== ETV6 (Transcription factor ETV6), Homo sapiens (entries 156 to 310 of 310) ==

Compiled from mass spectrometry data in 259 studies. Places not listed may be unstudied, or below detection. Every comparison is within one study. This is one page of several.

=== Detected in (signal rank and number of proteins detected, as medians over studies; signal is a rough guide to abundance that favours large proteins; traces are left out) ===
- pancreas | #4200 of 6200 (1 study)
- NCI-H292 cells | #4100 of 6000 (1 study)
- exocrine pancreas | #4400 of 6700 (1 study)
- SW620 cells | #4700 of 7900 (1 study)
- MDA-MB-231 cells | #4800 of 8200 (4 studies, 2200 to 5800)
- foreskin fibroblasts | #4600 of 7200 (1 study)
- pericytes | #4400 of 6500 (1 study)
- THP-1 macrophages (Homo sapiens with Vaccinia virus) | #4600 of 7200 (1 study)
- WM239A cells | #4600 of 7200 (1 study)
- MOLT-4 cells | #4200 of 6100 (1 study)
- KYSE-270 cells | #4900 of 8300 (1 study)
- embryonic stem cells | #4800 of 7900 (4 studies, 3500 to 5900)
- iPSC-derived cardiac cells | #4600 of 6800 (1 study)
- lung | #5500 of 9800 (2 studies, 5200 to 5800)
- microglia | #4700 of 7200 (1 study)
- cancer cell lines | #4700 of 6900 (2 studies, 4300 to 5000)
- giant cell tumor of bone cells | #4700 of 7000 (1 study)
- NCI-H660 cells | #5500 of 9500 (1 study)
- articular chondrocytes | #4800 of 7200 (1 study)
- BT-549 cells | #4700 of 7000 (1 study)
- A2780 cells | #4800 of 7300 (1 study)
- 1BR3-hTERT cells | #4900 of 7400 (1 study)
- GP2d cells | #4700 of 6700 (1 study)
- synovial membrane | #4900 of 7000 (1 study)
- MAST109 cells | #5400 of 8700 (1 study)
- urothelial cells (Homo sapiens with BK polyomavirus) | #5100 of 7500 (1 study)
- HCT116 cells | #5700 of 9600 (2 studies, 4300 to 7200)
- glioblastoma | #5400 of 8300 (2 studies, 4300 to 6400)
- A375 cells | #5200 of 7600 (2 studies, 4100 to 6300)
- urothelial cells | #5200 of 7500 (1 study)
- MD55A3 cells | #5300 of 7700 (1 study)
- medulloblastoma | #5500 of 8200 (1 study)
- medulloblastoma tumor | #5600 of 8300 (1 study)
- LS1034 cells | #5500 of 7900 (1 study)
- PANC-1 cells | #5700 of 8400 (1 study)
- head and neck squamous cell carcinoma tumor | #6100 of 9200 (1 study)
- 1321N1 cells | #6900 of 11000 (1 study)
- SK-MEL-28 cells | #7100 of 11000 (1 study)

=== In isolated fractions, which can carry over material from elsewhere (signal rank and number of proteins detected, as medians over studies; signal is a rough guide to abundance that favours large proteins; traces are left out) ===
- U2OS cells, chromatin | #1200 of 4400 (2 studies, 840 to 1600)
- foreskin fibroblasts, nucleus | #1300 of 4500 (1 study)

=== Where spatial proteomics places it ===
- nucleus | NCI-H1975 cells, NCI-H2009 cells, NCI-H727 cells, U2OS cells, liver, SGBS adipocytes

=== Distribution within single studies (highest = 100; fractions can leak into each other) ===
- HCC70 cells 100, HCC1569 cells 77, HCC1937 cells 64, HCC1954 cells 58, down to LCC2 cells 36
- SUM149PT cells 100, HCC1143 cells 68, HCC38 cells 49, BT-20 cells 45, down to T47D cells 25
- induced pluripotent stem cells 100, embryoid bodies 58, foreskin fibroblasts 56
- ME-1 cells 100, Kasumi-1 cells 43, SET-2 cells 34, HL-60 cells 33, down to RS4;11 cells 1
- BE-13 cells 100, MOLT-13 cells 88, RPMI-8402 cells 84, TMD5 cells 80, down to KARPAS-45 cells 26
- SU.86.86 cells 100, KYSE-270 cells 37, TT cells 16

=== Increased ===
- human A375 melanoma cells; gemcitabine (20 nM, 24 h) vs untreated: 1.7x (n=3)
- human A549 lung epithelial cells carrying an ISG15-promoter Renilla reporter (AIR cells); IFN-beta deltaS13 10x vs mock: 1.9x (n=3)
- primary B cells isolated from human peripheral blood and cultured; EBV infection (4 days) vs uninfected: 1.4x (n=3)
- primary B cells isolated from human peripheral blood and cultured; EBV infection (7 days) vs uninfected: 1.8x (n=3)
- primary B cells isolated from human peripheral blood and cultured; EBV infection (14 days) vs uninfected: 2.1x (n=3)
- primary B cells isolated from human peripheral blood and cultured; EBV infection (28 days) vs uninfected: 1.7x (n=3)
- chromatin fraction of human BLaER1 cells; 24 h after induction vs uninduced, both DMSO vehicle: 2.5x (n=3)
- primary chronic lymphocytic leukemia B cells from peripheral blood of patients, cultured ex vivo; 12 h after BCR stimulation vs before stimulation: 1.8x (n=6)
- primary chronic lymphocytic leukemia B cells from peripheral blood of patients, cultured ex vivo; 24 h after BCR stimulation vs before stimulation: 2.1x (n=6)
- primary chronic lymphocytic leukemia B cells from peripheral blood of patients, cultured ex vivo; 48 h after BCR stimulation vs before stimulation: 2.5x (n=6)
- microdissected parenchymal regions of pancreas from pancreatic ductal adenocarcinoma patients; neoplastic parenchyma vs histologically healthy acinar parenchyma: 3.5x (n=9)
- human induced pluripotent stem cells 201B7 vs human dermal fibroblasts HDF1388 in culture; iPSC 201B7 vs parental dermal fibroblasts: 2.9x (n=3)
- early-stage non-small cell lung cancer tumours; large cell neuroendocrine carcinoma vs adenocarcinoma: 1.5x (n=10)
- human NCI-H1944 lung adenocarcinoma cells; IFN-γ (24 h) vs no IFN-γ, both with negative control siRNA: 1.6x (n=3)
- human NCI-H1944 lung adenocarcinoma cells; IFN-γ (24 h) vs no IFN-γ, both with PTP4A1 siRNA: 1.5x (n=3)
- human SU-DHL-6 diffuse large B cell lymphoma cells; DOT1L inhibitor plus EZH2 inhibitor vs DMSO: 1.7x (n=4)
- PMA-differentiated human THP-1 macrophages; LPS + IFNγ (48 h) vs PBS control: 3.8x (n=4)
- PMA-differentiated human THP-1 macrophages; M1-like polarization (IFN-gamma + LPS) vs M0 macrophages: 1.6x (n=3)
- human U251 glioblastoma cells under continuous temozolomide treatment; temozolomide for 6 days vs untreated: 1.9x (n=5)
- human VCaP prostate cancer cells after 2 days in hormone-deprived medium; 1 nM R1881 for 28 h vs DMSO: 1.5x (n=3)

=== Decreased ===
- human 22Rv1 prostate cancer cells; PeS-9 (4 µM, 48 h) vs DMSO vehicle: 2.1x (n=3)
- human 22Rv1 prostate cancer cells vs human RWPE-1 benign prostate epithelial cells; 22Rv1 prostate cancer cells vs benign RWPE-1 cells, both in MEM: 1.7x (n=3)
- human A375 melanoma cells; CR-1-31-B (10 nM, 36 h) vs DMSO: quantified only in A375 DMSO (n=4)
- BRAF-inhibitor-resistant human A375R melanoma cells selected with PLX4032; CR-1-31-B (10 nM, 36 h) vs DMSO: 2x (n=4)
- human BxPC-3 pancreatic ductal adenocarcinoma cells; RS-35d (20 µM, 24 h) vs DMSO vehicle: 8x (n=3)
- differentiated epithelial cells of human colon organoids grown in vitro vs stem cells of human colon organoids grown in vitro; differentiated cells vs stem cells: 1.8x (n=3)
- 10-week cortical organoids differentiated from human induced pluripotent stem cells vs human induced pluripotent stem cells (UCLiOO017-A-1 line); cortical organoids (IDMA medium) vs undifferentiated iPSCs: quantified only in iPSC (n=3)
- cultured human cells; covalent PIN1 inhibitor CL41 vs DMSO: 1.4x (n=2)
- human neural stem cells differentiated in culture for 14 days vs human neural stem cells in culture; 14 days of differentiation (PBS) vs undifferentiated: quantified only in undifferentiated (n=3)
- embryoid bodies differentiated from human hi12 iPSCs vs human hi12 induced pluripotent stem cells; embryoid bodies vs iPSCs: 1.7x (n=3)
- human HCT116 cells with auxin-inducible degron-tagged UPF1; auxin-induced UPF1 depletion (24 h) vs DMSO: 2x (n=4)
- CD34-positive hematopoietic stem cells from mobilized peripheral blood of healthy donors, expanded in vitro; 14 days on 2D polystyrene vs day 0: 2.8x (n=4)
- CD34-positive hematopoietic stem cells from mobilized peripheral blood of healthy donors, expanded in vitro; 14 days on 3D PDMS scaffolds vs day 0: 3.2x (n=4)
- human embryonic stem cell-derived skeletal muscle myotubes (GENEA016 line) differentiated in culture; follistatin vs untreated: 2.1x (n=3)
- human HMC3 microglial cells; Torin2 (24 h) vs DMSO: 2.2x (n=3)
- NP-40-insoluble fraction of human IMR90 lung fibroblasts; replicative senescent vs proliferative: 1.5x (n=4)
- proliferative early-passage human IMR90 lung fibroblasts; Inflachromene (5 days) vs untreated: 2.1x (n=3)
- induced hepatocytes differentiated from human iPSCs in culture vs human induced pluripotent stem cells; induced hepatocytes vs iPSCs, both control: quantified only in iPSC control (n=5)
- human hiPSC-derived Ngn2-induced neurons vs human hiPSCs; Ngn2-induced neurons (18 days) vs hiPSCs: quantified only in hiPSC (n=2)
- H9 human embryonic stem cells differentiating into induced neurons by NGN2 induction; day 1 vs day 0 of neuronal differentiation: 2x (n=2)
- H9 human embryonic stem cells differentiating into induced neurons by NGN2 induction; day 2 vs day 0 of neuronal differentiation: 3.1x (n=2)
- H9 human embryonic stem cells differentiating into induced neurons by NGN2 induction; day 4 vs day 0 of neuronal differentiation: 2.9x (n=2)
- H9 human embryonic stem cells differentiating into induced neurons by NGN2 induction; day 6 vs day 0 of neuronal differentiation: 2.6x (n=2); this study has 3 more such comparisons
- human iPSC-derived cells carrying doxycycline-inducible NGN2, cultured feeder-free; day 7 of neuronal induction vs undifferentiated iPSCs: 2.4x (n=3)
- human iPSC-derived cells carrying doxycycline-inducible NGN2, cultured feeder-free; day 14 of neuronal induction vs undifferentiated iPSCs: 2.3x (n=3)
- human LNCaP prostate cancer cells vs human RWPE-1 benign prostate epithelial cells; LNCaP prostate cancer cells vs benign RWPE-1 cells, both in MEM: 2.4x (n=3)
- human MCF7 breast cancer cells; tamoxifen-resistant (TAMR) vs parental, both serum-starved and unstimulated: 3.3x (n=3)
- human MCF7 breast cancer cells; tamoxifen-resistant (TAMR) cells with 4-hydroxytamoxifen vs parental cells in normal medium: 1.7x (n=3)
- human MDA-MB-231 breast cancer cells; palbociclib (7 days) vs DMSO, in serum-containing medium: 1.4x (n=2)
- human MDA-MB-231 breast cancer cells; palbociclib (7 days) vs DMSO, serum-free medium for the last 24 h: 1.7x (n=3)
- human MM.1S multiple myeloma cells; E14 (1 µM, 18 h) vs DMSO: 1.9x (n=4)
- human PaTu-8902 pancreatic cancer cells; 5 uM brequinar (7 days) vs DMSO: 1.3x (n=3)
- human PC3 prostate cancer cells vs human RWPE-1 benign prostate epithelial cells; PC3 prostate cancer cells vs benign RWPE-1 cells, both in MEM: 3.1x (n=3)
- human ReNcell neural stem cells differentiated into neurons; day 8 vs day 0 of neuronal induction, 2D culture: 1.6x (n=2)
- human ReNcell neural stem cells differentiated into neurons; day 18 vs day 0 of neuronal induction, 2D culture: 1.5x (n=2)
- human ReNcell neural stem cells differentiated into neurons; day 3 vs day 0 of neuronal induction, 3D culture: 1.8x (n=2)
- human ReNcell neural stem cells differentiated into neurons; day 8 vs day 0 of neuronal induction, 3D culture: 1.9x (n=2)
- human ReNcell neural stem cells differentiated into neurons; day 18 vs day 0 of neuronal induction, 3D culture: 1.5x (n=2)
- human RWPE-1 benign prostate epithelial cells; KSFM vs MEM culture medium in RWPE-1 cells: 3.4x (n=3)
- human SUM159 breast cancer cells; MZ1-resistant vs parental: 2.3x (n=4)
- human SW1222 colorectal cancer cells; acidic pH 6.4 vs pH 7.4, both in hypoxia: 1.6x (n=3)
- PMA-differentiated human THP-1 macrophages vs human THP-1 cells; PMA-differentiated M0 macrophages vs undifferentiated THP-1 monocytes: 1.5x (n=3)
- human U-2 OS osteosarcoma cells; 32 °C vs 37 °C in non-silencing control cells: 1.8x (n=4)
- chromatin fraction of human U2OS cells; H2O2 (60 min) vs untreated: 1.6x (n=4)

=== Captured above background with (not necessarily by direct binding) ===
- co-immunoprecipitates from transfected human cells; IL-23alpha co-IP vs empty vector, both UV-irradiated: 3.8x (n=3)
- anti-HA pull-downs from human cultured cells arrested in mitosis with nocodazole and treated with BI-2536; PLK1-3HA pull-down vs control pull-down: quantified only in PLK1-3HA (n=6)
- anti-GFP pull-downs from human HEK293T cells transiently expressing GFP-fusion proteins; GFP-TRIB3 N-terminal deletion pull-down vs GFP alone: 6.1x (n=3)
- anti-HA pull-downs from human HT29 colorectal cancer cells with doxycycline-induced transgene; POU5F1B-HA pull-down vs GFP control: quantified only in HT29 POU5F1B (n=3)
- streptavidin pull-downs with biotinylated monobodies from human K562 cell lysate; AS25 monobody pull-down vs HA4 Y87A control monobody pull-down: quantified only in AS25 (n=3)
- anti-V5 pull-downs from human MEG-01 megakaryoblastic cells; V5-FLI1 wild-type pull-down vs untransduced cells: 3.6x (n=4)
- XO44 probe pull-downs from human MV4-11 cells; 1 µM XO44 probe vs no probe (DMSO only): quantified only in Probe only (n=2)
- neutravidin pull-downs of biotinylated proteins from human NB4 cells expressing BirA ligase; C/EBPα p42-BirA vs BirA alone: 10x (n=8)
- neutravidin pull-downs of biotinylated proteins from human NB4 cells expressing BirA ligase; C/EBPα p30-BirA vs BirA alone: 11x (n=4)
- streptavidin pull-downs from human U2OS cells expressing myc-BirA* constructs; myc-BirA*-TLE1 proximity labelling vs myc-BirA* alone: quantified only in TLE1 bait (n=2)
- streptavidin pull-downs from human U2OS cells expressing myc-BirA* constructs; myc-BirA*-TLE3 proximity labelling vs myc-BirA* alone: quantified only in TLE3 bait (n=2)
- immunoprecipitates from human U2OS cells; anti-SUMO2/3 IP vs control IgG IP, in wild-type cells: quantified only in WT SUMO2/3 IP (n=3)
- streptavidin pull-downs from human U2OS Flp-In T-REx cells expressing TurboID fusions, induced with tetracycline for 24 h; TurboID-Δ133p53α pull-down vs TurboID alone: 2.5x (n=3)
- streptavidin pull-downs from human U2OS Flp-In T-REx cells expressing TurboID fusions, induced with tetracycline for 24 h; TurboID-Δ133p53β pull-down vs TurboID alone: 2.5x (n=3)
- anti-RPA70 immunoprecipitates from FACS-sorted G1-phase human U-2 OS FUCCI cells vs anti-IgG control immunoprecipitates from FACS-sorted G1-phase human U-2 OS FUCCI cells; RPA70 pull-down vs IgG control: quantified only in RPA70 IP (n=4)

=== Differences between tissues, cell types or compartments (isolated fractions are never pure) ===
- Homo sapiens CD4+ T cells; nucleus vs cytosol, resting cells: 4.2x higher (n=3)
- Homo sapiens; fibroblasts vs iPSCs: 1.8x lower (n=3)

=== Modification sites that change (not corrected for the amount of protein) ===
- S16 phosphorylation (P41212): human ML-1 cells; 10% serum (10 min) vs untreated: 31x lower (n=4)
- S184 phosphorylation (P41212): primary human monocyte-derived macrophages differentiated in vitro from blood CD14+ monocytes; M2a (M-CSF, then IL-4 and IL-13) vs M1 (GM-CSF, then LPS and IFN-γ): 5.6x lower (n=4)
- S193 phosphorylation (P41212): human BL-2 Burkitt lymphoma cells; 30 min anti-IgM stimulation vs unstimulated, both with DMSO solvent: 1.8x lower (n=2)
- S203 phosphorylation (P41212): human MM.1S multiple myeloma cells; 18 nM carfilzomib (24 h) vs DMSO: 5.4x higher (n=3)
- S203 phosphorylation (P41212): human OVCAR5 ovarian cancer cells; cisplatin for 24 h vs untreated, V5 control cells: quantified only in V5 cisplatin 24h (n=4)
- S213 phosphorylation (P41212): human 59M ovarian cancer cells; CT45 siRNA vs control siRNA, untreated: 1.8x lower (n=4)
- S213 phosphorylation (P41212): human NCI-H358 lung cancer cells; MRTX1257 (24 h) vs DMSO: 1.3x higher (n=4)
- S213 phosphorylation (P41212): human Jurkat T cells; activation for 18 h vs unstimulated: 1.7x lower (n=3)
- S213 phosphorylation (P41212): human retinal pigment epithelial cells; okadaic acid vs untreated: 1.4x lower (n=3)
- S22 phosphorylation (P41212): human RPE-1 retinal pigment epithelial cells; kinase-dead DYRK1A(K188R)-SFB vs wild-type DYRK1A-SFB overexpression: 1.6x lower (n=4)
- S22 phosphorylation (P41212): differentiated human SGBS adipocytes at day 12 vs human SGBS preadipocytes; differentiated adipocytes (solvent) vs preadipocytes: 1.5x lower (n=4)
- S236 phosphorylation (P41212): human MIA PaCa-2 cells; 10% serum (10 min) vs untreated: 21x lower (n=4)
- S271 phosphorylation (P41212): human cardiac myocytes (HCM) in culture; 10% serum (10 min) vs untreated: 2.8x lower (n=4)
- S271 phosphorylation (P41212): human retinal pigment epithelial cells; USP7 inhibitor (2 h) vs untreated: 2x higher (n=3)
- S271 phosphorylation (P41212): human retinal pigment epithelial cells; USP7 inhibitor (4 h) vs untreated: 2x higher (n=2)
- S271 phosphorylation (P41212): human retinal pigment epithelial cells; okadaic acid vs untreated: 1.4x higher (n=3)
- S271 phosphorylation (P41212): human skin-derived mast cells cultured from skin; SCF (8 min) vs untreated: 1.9x lower (n=3)
- S271 phosphorylation (P41212): human skin-derived mast cells cultured from skin; SCF (30 min) vs untreated: 2.1x lower (n=3)
- S271 phosphorylation (P41212): human skin-derived mast cells cultured from foreskin tissue; SCF (8 min) vs untreated: 1.9x lower (n=3)
- S271 phosphorylation (P41212): human skin-derived mast cells cultured from foreskin tissue; SCF (30 min) vs untreated: 2.1x lower (n=3)
- S284 phosphorylation (P41212): human skin-derived mast cells cultured from skin; SCF (8 min) vs untreated: quantified only in SCF 8 min (n=3)
- S439 phosphorylation (P41212): mononuclear cells from acute myeloid leukemia patient blood, snap-frozen; overnight delay vs direct processing, both snap-frozen: 3.6x higher (n=2)
- T18 phosphorylation (P41212): human Jurkat T cells; activation for 18 h vs unstimulated: 1.6x lower (n=3)
- T18 phosphorylation (P41212): human MM.1S multiple myeloma cells; 18 nM carfilzomib (24 h) vs DMSO: 4.6x higher (n=3)
- T18 phosphorylation (P41212): differentiated human SGBS adipocytes at day 12; 2 µM rosiglitazone vs solvent control: 1.8x higher (n=4)
- T18 phosphorylation (P41212): differentiated human SGBS adipocytes at day 12 vs human SGBS preadipocytes; differentiated adipocytes (solvent) vs preadipocytes: 1.9x lower (n=4)
- T18 and/or S22 phosphorylation (P41212): human 59M ovarian cancer cells; CT45 siRNA vs control siRNA, untreated: 5.8x lower (n=4)